**Gallus gallus CANX Uncharacterized protein**

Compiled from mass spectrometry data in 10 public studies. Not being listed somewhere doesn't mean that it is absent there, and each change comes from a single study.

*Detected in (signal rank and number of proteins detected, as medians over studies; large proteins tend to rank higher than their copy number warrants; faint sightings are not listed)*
• DT40 cells	rank 120 of 5100 (2 studies, 56 to 190)
• bursa of Fabricius (Gallus gallus with Reticuloendotheliosis virus)	rank 170 of 5600 (1 study)
• liver	rank 300 of 3300 (2 studies, 250 to 350)
• midbrain	rank 410 of 5800 (1 study)
• brain	rank 520 of 6300 (1 study)
• chondrogenic micromass culture	rank 520 of 5900 (1 study)
• skeletal muscle	rank 350 of 1000 (1 study)

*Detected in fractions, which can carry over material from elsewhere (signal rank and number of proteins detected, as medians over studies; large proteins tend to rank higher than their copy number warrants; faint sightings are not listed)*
• pectoralis major muscle, sarcoplasmic reticulum	rank 180 of 1700 (1 study)
• DT40 cells, chromatin	rank 1300 of 5700 (1 study)

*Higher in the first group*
• day 15 vs day 1 of chondrogenic culture [chondrogenic micromass cultures from chicken embryonic limb bud chondroprogenitor cells]: 2.6x (n=3)

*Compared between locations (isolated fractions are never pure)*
• migrasomes (collagen) vs cell body [Gallus gallus embryo cells]: 5x higher (n=3)
• migrasomes (trypsin) vs cell body [Gallus gallus embryo cells]: 3.8x higher (n=2)